sh3gl2 SH3 domain-containing GRB2-like 2a, endophilin A1, Danio rerio

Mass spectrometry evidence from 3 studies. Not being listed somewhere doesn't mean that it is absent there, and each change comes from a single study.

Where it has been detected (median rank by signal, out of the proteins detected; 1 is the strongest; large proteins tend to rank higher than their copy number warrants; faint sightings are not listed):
larva — rank 770 of 6000 (1 study)
embryo — rank 2900 of 7700 (1 study)
larval trunk — rank 3400 of 5700 (1 study)